BcDNA.GH06032 Cation-transporting ATPase, Drosophila melanogaster

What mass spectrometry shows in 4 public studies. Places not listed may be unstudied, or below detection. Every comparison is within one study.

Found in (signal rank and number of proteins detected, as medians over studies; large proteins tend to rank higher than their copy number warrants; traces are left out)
midgut: rank 810 of 2400 (1 study)
head: rank 1500 of 5300 (1 study)

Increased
indirect flight muscles of adult Drosophila melanogaster | salm knockdown vs wild type | 2× (n=2)

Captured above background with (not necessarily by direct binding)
streptavidin pull-downs of biotinylated proteins from Drosophila S2 cells | dSTING-MiniTurbo pull-down vs EGFP control | 3.5× (n=6)